**Pleurotus ostreatus PLEOSDRAFT_1088955 Coiled-coil domain-containing protein 58**

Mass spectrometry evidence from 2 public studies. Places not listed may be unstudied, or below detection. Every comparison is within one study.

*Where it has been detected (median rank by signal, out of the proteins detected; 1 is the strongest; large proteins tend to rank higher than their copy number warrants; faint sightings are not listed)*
- cultured cells: #2000 of 3500 (2 studies, 1600 to 2400)

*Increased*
- Pleurotus ostreatus mycelium grown in submerged culture | xylose only vs glucose only as carbon source | 1.8× (n=2)
- Pleurotus ostreatus mycelium grown in submerged culture | 30% glucose/70% xylose vs glucose only as carbon source | 1.6× (n=2)